Malate dehydrogenase (BT_2510), Bacteroides thetaiotaomicron [Q8A4T7]

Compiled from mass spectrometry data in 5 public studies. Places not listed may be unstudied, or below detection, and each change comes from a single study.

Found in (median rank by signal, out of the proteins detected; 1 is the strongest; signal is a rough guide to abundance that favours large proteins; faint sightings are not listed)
• cultured cells (Bacteroides thetaiotaomicron with Agathobacter rectalis): no. 22 of 2000 (1 study)
• cultured cells: no. 53 of 1900 (4 studies, 47 to 100)

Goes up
• glucose-6-phosphate dehydrogenase (BT1221) deletion vs wild type — outer membrane vesicles from cultures of Bacteroides thetaiotaomicron VPI-5482 — quantified only in G6PDH deletion (n=5)
• BT1221 (G6PDH) deletion vs wild type — whole cells of Bacteroides thetaiotaomicron VPI-5482 — 2.8x (n=6)
• rokA (glucokinase) deletion vs wild type — whole cells of Bacteroides thetaiotaomicron VPI-5482 — 2.1x (n=5)
• rokA deletion in ppGpp0 background vs ppGpp0 alone — whole cells of Bacteroides thetaiotaomicron VPI-5482 — 1.8x (n=6)

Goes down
• mucin vs glucose as sole carbon source — Bacteroides thetaiotaomicron VPI-5482 cultures in minimal medium — 1.9x (n=3)
• soy protein vs glucose as sole carbon source — Bacteroides thetaiotaomicron VPI-5482 cultures in minimal medium — 1.9x (n=3)